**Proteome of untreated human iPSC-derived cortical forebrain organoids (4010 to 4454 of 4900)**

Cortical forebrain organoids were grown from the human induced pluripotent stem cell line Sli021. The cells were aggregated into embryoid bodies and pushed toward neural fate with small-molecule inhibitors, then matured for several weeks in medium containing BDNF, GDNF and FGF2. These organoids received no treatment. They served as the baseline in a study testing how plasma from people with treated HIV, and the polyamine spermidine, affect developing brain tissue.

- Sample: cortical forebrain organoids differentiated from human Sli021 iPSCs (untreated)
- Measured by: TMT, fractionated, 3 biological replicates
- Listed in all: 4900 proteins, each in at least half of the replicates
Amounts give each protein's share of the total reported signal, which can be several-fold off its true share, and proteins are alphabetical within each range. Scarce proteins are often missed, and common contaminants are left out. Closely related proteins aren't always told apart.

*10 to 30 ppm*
Angio-associated migratory cell protein (AAMP); Phospholipid-transporting ATPase ABCA3 (ABCA3); Mitochondrial potassium channel ATP-binding subunit (ABCB8); ATP-binding cassette sub-family F member 3 (ABCF3); Alpha/beta hydrolase domain-containing protein 17B (ABHD17B); 1-acylglycerol-3-phosphate O-acyltransferase ABHD5 (ABHD5); Ankyrin repeat and BTB/POZ domain-containing protein 2 (ABTB2); Acyl-coenzyme A thioesterase 2, mitochondrial (ACOT2); Alpha-actinin-2 (ACTN2); Adenylate cyclase type 6 (ADCY6); ATPase family gene 2 protein homolog B (AFG2B); Arf-GAP with GTPase, ANK repeat and PH domain-containing protein 2 (AGAP2); Adenylate kinase isoenzyme 6 (AK6); A-kinase anchor protein 13 (AKAP13); A-kinase anchor protein 17A (AKAP17A); Ankyrin repeat and KH domain-containing protein 1 (ANKHD1); Ankyrin repeat domain-containing protein 54 (ANKRD54).
Anoctamin-8 (ANO8); Anthrax toxin receptor 1 (ANTXR1); Anthrax toxin receptor 2 (ANTXR2); Brefeldin A-inhibited guanine nucleotide-exchange protein 1 (ARFGEF1); Rho GTPase-activating protein 32 (ARHGAP32); Rho GTPase-activating protein 44 (ARHGAP44); Armadillo repeat-containing protein 8 (ARMC8); Arsenite methyltransferase (AS3MT); Autophagy-related protein 13 (ATG13); Autophagy-related protein 2 homolog B (ATG2B); ATP synthase mitochondrial F1 complex assembly factor 2 (ATPAF2); B-cell receptor-associated protein 29 (BCAP29); 2-oxoisovalerate dehydrogenase subunit beta, mitochondrial (BCKDHB); Bcl-2-like protein 13 (BCL2L13); Protein bicaudal D homolog 2 (BICD2); BH3-interacting domain death agonist (BID); Dual E2 ubiquitin-conjugating enzyme/E3 ubiquitin-protein ligase BIRC6 (BIRC6).
Biogenesis of lysosome-related organelles complex 1 subunit 4 (BLOC1S4); Bridge-like lipid transfer protein family member 3A (BLTP3A); Polycomb complex protein BMI-1 (BMI1); Vesicle transport protein SEC20 (BNIP1); Nucleosome-remodeling factor subunit BPTF (BPTF); Bromodomain-containing protein 9 (BRD9); BSD domain-containing protein 1 (BSDC1); BUD13 homolog (BUD13); Uncharacterized protein C10orf67, mitochondrial (C10orf67); Complement C1q tumor necrosis factor-related protein 4 (C1QTNF4); Complement C1r subcomponent (C1R); Complement C2 (C2); Phospholipid transfer protein C2CD2L (C2CD2L); Calpastatin (CAST); Coiled-coil domain-containing protein 134 (CCDC134); Mitochondrial potassium channel (CCDC51); Coiled-coil domain-containing protein 85C (CCDC85C).
Coiled-coil domain-containing protein 86 (CCDC86); Cyclin-Y-like protein 1 (CCNYL1); CD99 antigen-like protein 2 (CD99L2); Translation initiation factor eIF2 assembly protein (CDC123); Cell division cycle protein 16 homolog (CDC16); Ubiquitin-conjugating enzyme E2 R1 (CDC34); Cyclin-dependent kinase 4 (CDK4); Threonylcarbamoyladenosine tRNA methylthiotransferase (CDKAL1); CUGBP Elav-like family member 4 (CELF4); CUGBP Elav-like family member 5 (CELF5); Cadherin EGF LAG seven-pass G-type receptor 3 (CELSR3); Cell surface hyaluronidase CEMIP2 (CEMIP2); Centrosomal protein of 97 kDa (CEP97); Ceramide transfer protein (CERT1); Chromodomain-helicase-DNA-binding protein 1-like (CHD1L); Secretogranin-1 (CHGB); Rab proteins geranylgeranyltransferase component A 2 (CHML).
Cyclin-dependent kinases regulatory subunit 1 (CKS1B); CCR4-NOT transcription complex subunit 10 (CNOT10); Conserved oligomeric Golgi complex subunit 4 (COG4); COMM domain-containing protein 1 (COMMD1); COMM domain-containing protein 7 (COMMD7); Carboxypeptidase Q (CPQ); Probable carboxypeptidase X1 (CPXM1); Rootletin (CROCC); Casein kinase I isoform gamma-3 (CSNK1G3); CTD small phosphatase-like protein 2 (CTDSPL2); Uncharacterized protein CXorf38 (CXorf38); Cytoglobin (CYGB); Lanosterol 14-alpha demethylase (CYP51A1); Cytohesin-1 (CYTH1); DCN1-like protein 5 (DCUN1D5); Probable ATP-dependent RNA helicase DDX10 (DDX10); Probable ATP-dependent RNA helicase DDX49 (DDX49).
Probable ATP-dependent RNA helicase DDX52 (DDX52); Sphingolipid delta(4)-desaturase DES1 (DEGS1); DENN domain-containing protein 5B (DENND5B); Pre-mRNA-splicing factor ATP-dependent RNA helicase DHX16 (DHX16); Death-inducer obliterator 1 (DIDO1); Disks large homolog 1 (DLG1); Disks large homolog 3 (DLG3); DnaJ homolog subfamily B member 12 (DNAJB12); DnaJ homolog subfamily B member 5 (DNAJB5); Dedicator of cytokinesis protein 11 (DOCK11); Inactive dipeptidyl peptidase 10 (DPP10); Segment polarity protein dishevelled homolog DVL-3 (DVL3); Transcription factor COE3 (EBF3); Evolutionarily conserved signaling intermediate in Toll pathway, mitochondrial (ECSIT); Ephrin-A3 (EFNA3); Histone-lysine N-methyltransferase EHMT1 (EHMT1); Eukaryotic translation initiation factor 4E type 2 (EIF4E2).
Eukaryotic translation initiation factor 4E-binding protein 2 (EIF4EBP2); Zinc phosphodiesterase ELAC protein 2 (ELAC2); Endosome/lysosome-associated apoptosis and autophagy regulator family member 2 (ELAPOR2); ELMO domain-containing protein 2 (ELMOD2); Ribosomal RNA small subunit methyltransferase NEP1 (EMG1); Echinoderm microtubule-associated protein-like 2 (EML2); Beta-enolase (ENO3); Ectonucleoside triphosphate diphosphohydrolase 6 (ENTPD6); Ephrin type-A receptor 4 (EPHA4); Ephrin type-B receptor 1 (EPHB1); Epiplakin (EPPK1); Epidermal growth factor receptor substrate 15 (EPS15); Endoplasmic reticulum metallopeptidase 1 (ERMP1); Exostosin-like 3 (EXTL3); Pseudokinase FAM20A (FAM20A); Protein FAM234A (FAM234A); Protein FAM241B (FAM241B).
F-box/LRR-repeat protein 20 (FBXL20); F-box only protein 38 (FBXO38); F-box only protein 7 (FBXO7); Ferredoxin-2, mitochondrial (FDX2); Tyrosine-protein kinase Fer (FER); Ferry endosomal RAB5 effector complex subunit 3 (FERRY3); FYVE, RhoGEF and PH domain-containing protein 1 (FGD1); FYVE, RhoGEF and PH domain-containing protein 4 (FGD4); Protein adenylyltransferase FICD (FICD); Focadhesin (FOCAD); Protein FRG1 (FRG1); FERM domain-containing protein 4A (FRMD4A); DOMON domain-containing protein FRRS1L (FRRS1L); Plasma alpha-L-fucosidase (FUCA2); UAP56-interacting factor (FYTTD1); Galactose-1-phosphate uridylyltransferase (GALT); Transcriptional repressor p66-alpha (GATAD2A).
Non-lysosomal glucosylceramidase (GBA2); FAD-linked sulfhydryl oxidase ALR (GFER); Glucose-fructose oxidoreductase domain-containing protein 1 (GFOD1); GDNF family receptor alpha-2 (GFRA2); Glomulin (GLMN); G patch domain-containing protein 11 (GPATCH11); G-patch domain and KOW motifs-containing protein (GPKOW); Melatonin-related receptor (GPR50); Glutamate receptor 3 (GRIA3); G protein-coupled receptor kinase 5 (GRK5); Metabotropic glutamate receptor 2 (GRM2); Glutamate-rich WD repeat-containing protein 1 (GRWD1); Glutathione S-transferase C-terminal domain-containing protein (GSTCD); General transcription factor IIE subunit 1 (GTF2E1); General transcription factor IIF subunit 2 (GTF2F2); HEAT repeat-containing protein 1 (HEATR1); HEAT repeat-containing protein 5B (HEATR5B).
Methyltransferase HEMK2 (HEMK2); HLA class I histocompatibility antigen, B alpha chain (HLA-B); Biotin--protein ligase (HLCS); Abasic site processing protein HMCES (HMCES); High mobility group protein 20A (HMG20A); Hydroxymethylglutaryl-CoA lyase, mitochondrial (HMGCL); Histamine N-methyltransferase (HNMT); Homeobox protein Hox-B8 (HOXB8); Homeobox protein Hox-C9 (HOXC9); L-fucose dehydrogenase (HSD17B14); Heat shock factor protein 1 (HSF1); Putative heat shock protein HSP 90-beta 2 (HSP90AB2P); Heat shock 70 kDa protein 14 (HSPA14); Iduronate 2-sulfatase (IDS); Inositol polyphosphate-5-phosphatase A (INPP5A); Importin-11 (IPO11); Iron-sulfur cluster assembly 2 homolog, mitochondrial (ISCA2).
Immunoglobulin superfamily containing leucine-rich repeat protein 2 (ISLR2); E3 ubiquitin-protein ligase Itchy homolog (ITCH); Inositol-tetrakisphosphate 1-kinase (ITPK1); Inositol 1,4,5-trisphosphate receptor-interacting protein (ITPRIP); Janus kinase and microtubule-interacting protein 2 (JAKMIP2); Histone acetyltransferase KAT7 (KAT7); Kinesin-like protein KIF1B (KIF1B); Kinesin-like protein KIF7 (KIF7); Kelch-like protein 22 (KLHL22); GTPase KRas (KRAS); Kinase suppressor of Ras 1 (KSR1); Trans-3-hydroxy-L-proline dehydratase (L3HYPDH); Ragulator complex protein LAMTOR2 (LAMTOR2); Lipid droplet-associated hydrolase (LDAH); DNA ligase 4 (LIG4); LIM and senescent cell antigen-like-containing domain protein 1 (LIMS1); Protein lin-28 homolog A (LIN28A).
Leucine-rich repeat and immunoglobulin-like domain-containing nogo receptor-interacting protein 1 (LINGO1); Apolipoprotein(a) (LPA); Acyl-CoA:lysophosphatidylglycerol acyltransferase 1 (LPGAT1); Lipoma-preferred partner (LPP); DISP complex protein LRCH3 (LRCH3); Low-density lipoprotein receptor-related protein 2 (LRP2); Volume-regulated anion channel subunit LRRC8B (LRRC8B); Large subunit GTPase 1 homolog (LSG1); Cell growth-regulating nucleolar protein (LYAR); Protein MAK16 homolog (MAK16); Mitogen-activated protein kinase kinase kinase kinase 5 (MAP4K5); Mitogen-activated protein kinase 11 (MAPK11); C-Jun-amino-terminal kinase-interacting protein 1 (MAPK8IP1); Methylcrotonoyl-CoA carboxylase subunit alpha, mitochondrial (MCCC1); Methylmalonyl-CoA epimerase, mitochondrial (MCEE); Guanine nucleotide exchange factor DBS (MCF2L); Mediator of DNA damage checkpoint protein 1 (MDC1).
MAM domain-containing glycosylphosphatidylinositol anchor protein 2 (MDGA2); Male-enhanced antigen 1 (MEA1); Mediator of RNA polymerase II transcription subunit 23 (MED23); Mediator of RNA polymerase II transcription subunit 4 (MED4); RNA N(6)-adenosine-methyltransferase METTL16 (METTL16); E3 ubiquitin-protein ligase MGRN1 (MGRN1); Microsomal glutathione S-transferase 1 (MGST1); Mid1-interacting protein 1 (MID1IP1); Migration and invasion enhancer 1 (MIEN1); Ubiquitin carboxyl-terminal hydrolase MINDY-3 (MINDY3); DNA mismatch repair protein Mlh1 (MLH1); Methylmalonic aciduria type A protein, mitochondrial (MMAA); Matrix metalloproteinase-15 (MMP15); Molybdopterin synthase catalytic subunit (MOCS2); MORC family CW-type zinc finger protein 3 (MORC3); Metallophosphoesterase MPPED2 (MPPED2); MORF4 family-associated protein 1 (MRFAP1).
Large ribosomal subunit protein bL19m (MRPL19); Large ribosomal subunit protein uL23m (MRPL23); Large ribosomal subunit protein mL37 (MRPL37); Large ribosomal subunit protein mL40 (MRPL40); Large ribosomal subunit protein mL49 (MRPL49); Large ribosomal subunit protein mL53 (MRPL53); Large ribosomal subunit protein bL9m (MRPL9); Small ribosomal subunit protein uS17m (MRPS17); Large ribosomal subunit protein mL66 (MRPS18A); Small ribosomal subunit protein uS9m (MRPS9); DNA mismatch repair protein Msh3 (MSH3); NADH-ubiquinone oxidoreductase chain 1 (MT-ND1); Microtubule cross-linking factor 1 (MTCL1); Translation initiation factor IF-3, mitochondrial (MTIF3); N-alpha-acetyltransferase 20 (NAA20); Protein NCBP2AS2 (NCBP2AS2); Cytoplasmic protein NCK2 (NCK2).
Serine/threonine-protein kinase Nek2 (NEK2); Sialidase-1 (NEU1); Nuclear factor 1 B-type (NFIB); Na(+)/H(+) exchange regulatory cofactor NHE-RF2 (NHERF2); MKI67 FHA domain-interacting nucleolar phosphoprotein (NIFK); NF-kappa-B-activating protein (NKAP); NF-kappa-B inhibitor-interacting Ras-like protein 1 (NKIRAS1); Neuroligin-2 (NLGN2); Neuroligin-3 (NLGN3); Nucleolar complex protein 4 homolog (NOC4L); Nucleolar protein 6 (NOL6); Nucleolar protein 14 (NOP14); NOP protein chaperone 1 (NOPCHAP1); Neurogenic locus notch homolog protein 1 (NOTCH1); Neurogenic locus notch homolog protein 3 (NOTCH3); Nuclear receptor-binding factor 2 (NRBF2); Nuclear receptor-binding protein 2 (NRBP2).
Histone-lysine N-methyltransferase NSD2 (NSD2); Histone-lysine N-methyltransferase NSD3 (NSD3); 5'-nucleotidase domain-containing protein 3 (NT5DC3); Iron-sulfur cluster transfer protein NUBPL (NUBPL); Uridine diphosphate glucose pyrophosphatase NUDT14 (NUDT14); Opioid growth factor receptor (OGFR); Protein OSCP1 (OSCP1); Prolyl 4-hydroxylase subunit alpha-2 (P4HA2); Paladin (PALD1); Protein PALS1 (PALS1); Pannexin-1 (PANX1); Poly [ADP-ribose] polymerase 2 (PARP2); Poly(rC)-binding protein 4 (PCBP4); Protocadherin-17 (PCDH17); Protocadherin-7 (PCDH7); Neuroendocrine convertase 1 (PCSK1); 3',5'-cyclic-AMP phosphodiesterase 4B (PDE4B).
[Pyruvate dehydrogenase (acetyl-transferring)] kinase isozyme 3, mitochondrial (PDK3); Peroxisomal biogenesis factor 3 (PEX3); Platelet factor 4 (PF4); GPI-N-acetylgalactosamine transferase PGAP4 (PGAP4); Geranylgeranyl transferase type-1 subunit beta (PGGT1B); Phosphoglycerate kinase 2 (PGK2); Pyroglutamyl-peptidase 1 (PGPEP1); Phosphatase and actin regulator 4 (PHACTR4); Peptidase inhibitor 15 (PI15); Phosphatidylinositol 4-phosphate 3-kinase C2 domain-containing subunit beta (PIK3C2B); Phosphatidylinositol 4,5-bisphosphate 3-kinase catalytic subunit alpha isoform (PIK3CA); Phosphatidylinositol 5-phosphate 4-kinase type-2 alpha (PIP4K2A); Membrane-associated phosphatidylinositol transfer protein 3 (PITPNM3); E3 ubiquitin-protein ligase Praja-2 (PJA2); Lysosomal phospholipase A and acyltransferase (PLA2G15); Pleckstrin homology domain-containing family A member 5 (PLEKHA5); Plexin-A2 (PLXNA2).
Phosphomannomutase 2 (PMM2); Arginine/serine-rich protein PNISR (PNISR); Podocalyxin-like protein 2 (PODXL2); DNA-directed RNA polymerases I, II, and III subunit RPABC4 (POLR2K); DNA-directed RNA polymerase III subunit RPC6 (POLR3F); Ribonuclease P protein subunit p20 (POP7); Putative beta-actin-like protein 3 (POTEKP); Liprin-beta-1 (PPFIBP1); Serine/threonine-protein phosphatase PP1-gamma catalytic subunit (PPP1CC); Protein phosphatase 1 regulatory subunit 14C (PPP1R14C); Phostensin (PPP1R18); Protein phosphatase 1 regulatory subunit 37 (PPP1R37); Serine/threonine-protein phosphatase 2A 56 kDa regulatory subunit gamma isoform (PPP2R5C); 5'-AMP-activated protein kinase subunit beta-1 (PRKAB1); Protein kinase C iota type (PRKCI); Phosphatidylserine synthase 1 (PTDSS1); Prostaglandin reductase 3 (PTGR3).
Rab11 family-interacting protein 5 (RAB11FIP5); Ras-related protein Rab-3D (RAB3D); Ras-related protein Rab-9B (RAB9B); Rab-like protein 2A (RABL2A); Rab-like protein 3 (RABL3); Rap1 GTPase-activating protein 2 (RAP1GAP2); Ras-related protein Rap-2a (RAP2A); Rap guanine nucleotide exchange factor 1 (RAPGEF1); RNA-binding protein 6 (RBM6); RalBP1-associated Eps domain-containing protein 1 (REPS1); RNA exonuclease 4 (REXO4); E3 ubiquitin-protein transferase RMND5A (RMND5A); Ribonuclease T2 (RNASET2); E3 ubiquitin-protein ligase RNF25 (RNF25); Retinoid isomerohydrolase (RPE65); Large ribosomal subunit protein uL24 (RPL26); Ribosomal protein eS27-like (RPS27L).
Pseudouridylate synthase RPUSD2 (RPUSD2); Ras-related protein R-Ras (RRAS); RUN domain-containing protein 3B (RUNDC3B); RWD domain-containing protein 4 (RWDD4); Sal-like protein 2 (SALL2); Sarcosine dehydrogenase, mitochondrial (SARDH); Protein SCAI (SCAI); Signal peptidase complex catalytic subunit SEC11C (SEC11C); Semaphorin-3A (SEMA3A); Semaphorin-3C (SEMA3C); Glia-derived nexin (SERPINE2); Pigment epithelium-derived factor (SERPINF1); Neuroserpin (SERPINI1); Actin-histidine N-methyltransferase (SETD3); Splicing factor, suppressor of white-apricot homolog (SFSWAP); SH2B adapter protein 1 (SH2B1); SH3 and multiple ankyrin repeat domains protein 2 (SHANK2).
Shiftless antiviral inhibitor of ribosomal frameshifting protein (SHFL); Sonic hedgehog protein (SHH); Serine hydroxymethyltransferase, cytosolic (SHMT1); NAD-dependent protein deacetylase sirtuin-3, mitochondrial (SIRT3); Solute carrier family 12 member 7 (SLC12A7); Solute carrier family 12 member 9 (SLC12A9); Metal cation symporter ZIP14 (SLC39A14); Sodium- and chloride-dependent glycine transporter 1 (SLC6A9); Stromal membrane-associated protein 2 (SMAP2); SWI/SNF-related matrix-associated actin-dependent regulator of chromatin subfamily A containing DEAD/H box 1 (SMARCAD1); Nonsense-mediated mRNA decay factor SMG8 (SMG8); Survival of motor neuron-related-splicing factor 30 (SMNDC1); Sphingomyelin phosphodiesterase (SMPD1); Sphingomyelin phosphodiesterase 3 (SMPD3); Histone-lysine N-methyltransferase SMYD3 (SMYD3); Smad nuclear-interacting protein 1 (SNIP1); SPATS2-like protein (SPATS2L).
Maspardin (SPG21); Protein spire homolog 1 (SPIRE1); Spectrin beta chain, non-erythrocytic 4 (SPTBN4); Serine palmitoyltransferase 2 (SPTLC2); S1 RNA-binding domain-containing protein 1 (SRBD1); Helicase SRCAP (SRCAP); Serum response factor-binding protein 1 (SRFBP1); Serine/arginine-rich splicing factor 8 (SRSF8); Sulfiredoxin-1 (SRXN1); Calcium-responsive transactivator (SS18L1); Suppressor of tumorigenicity 7 protein (ST7); Signal transducer and activator of transcription 2 (STAT2); Serine/threonine-protein kinase 26 (STK26); Syntaxin-binding protein 5 (STXBP5); ATP-dependent RNA helicase SUPV3L1, mitochondrial (SUPV3L1); Nesprin-2 (SYNE2); Synaptotagmin-2 (SYT2).
Synaptotagmin-7 (SYT7); Transcription initiation factor TFIID subunit 6 (TAF6); Transcription initiation factor TFIID subunit 7 (TAF7); Serine/threonine-protein kinase TAO3 (TAOK3); Protein TASOR (TASOR); TBC1 domain family member 23 (TBC1D23); Tubulin-specific chaperone C (TBCC); Tubulin-specific chaperone cofactor E-like protein (TBCEL); Transcription elongation factor A protein-like 1 (TCEAL1); Transforming growth factor beta-2 proprotein (TGFB2); Mitochondrial import inner membrane translocase subunit Tim29 (TIMM29); Metalloproteinase inhibitor 2 (TIMP2); Transducin-like enhancer protein 3 (TLE3); Translation machinery-associated protein 16 (TMA16); Transmembrane emp24 domain-containing protein 1 (TMED1); Transmembrane protein 106B (TMEM106B); Transmembrane protein 132B (TMEM132B).
Protein kish-A (TMEM167A); Transmembrane protein 192 (TMEM192); Transmembrane protein 9B (TMEM9B); Protein O-mannosyl-transferase TMTC3 (TMTC3); Tumor necrosis factor receptor superfamily member 10B (TNFRSF10B); Torsin-2A (TOR2A); EKC/KEOPS complex subunit TP53RK (TP53RK); TRAF-type zinc finger domain-containing protein 1 (TRAFD1); Trafficking kinesin-binding protein 1 (TRAK1); Trafficking protein particle complex subunit 12 (TRAPPC12); TP53-regulated inhibitor of apoptosis 1 (TRIAP1); Transcription intermediary factor 1-alpha (TRIM24); Tripartite motif-containing protein 46 (TRIM46); Cdc42-interacting protein 4 (TRIP10); tRNA (uracil-5-)-methyltransferase homolog A (TRMT2A); tRNA 2'-phosphotransferase 1 (TRPT1); tRNA-splicing endonuclease subunit Sen34 (TSEN34).
Tetraspanin-3 (TSPAN3); Pre-rRNA-processing protein TSR2 homolog (TSR2); Tubulin alpha-8 chain (TUBA8); Tubulin alpha chain-like 3 (TUBAL3); Gamma-tubulin complex component 4 (TUBGCP4); Thioredoxin domain-containing protein 15 (TXNDC15); Thioredoxin-like protein 4B (TXNL4B); Ubiquitin-ribosomal protein eL40 fusion protein (UBA52); Ubiquitin-associated domain-containing protein 2 (UBAC2); Ubiquitin-associated and SH3 domain-containing protein B (UBASH3B); Ubiquitin-conjugating enzyme E2 A (UBE2A); Ubiquitin-like protein 3 (UBL3); Uridine-cytidine kinase 1 (UCK1); Ubiquitin-conjugating enzyme E2 variant 3 (UEVLD); Protein unc-119 homolog A (UNC119); Regulator of nonsense transcripts 2 (UPF2); Cytochrome b-c1 complex subunit 9 (UQCR10).
Something about silencing protein 10 (UTP3); U3 small nucleolar RNA-associated protein 4 homolog (UTP4); Protein UXT (UXT); Valine--tRNA ligase, mitochondrial (VARS2); Intermembrane lipid transfer protein VPS13D (VPS13D); Vacuolar protein sorting-associated protein 26C (VPS26C); VPS35 endosomal protein-sorting factor-like (VPS35L); Vacuolar protein sorting-associated protein 41 homolog (VPS41); V-set and transmembrane domain-containing protein 2-like protein (VSTM2L); WASH complex subunit 3 (WASHC3); WD repeat-containing protein 20 (WDR20); WD repeat-containing protein 70 (WDR70); Serine/threonine-protein kinase WNK2 (WNK2); Serine/threonine-protein kinase WNK3 (WNK3); Zinc finger C3HC-type protein 1 (ZC3HC1); Palmitoyltransferase ZDHHC17 (ZDHHC17); Zinc finger FYVE domain-containing protein 1 (ZFYVE1).
Zinc finger protein 280C (ZNF280C); Zinc finger protein 358 (ZNF358); Zinc finger protein 579 (ZNF579).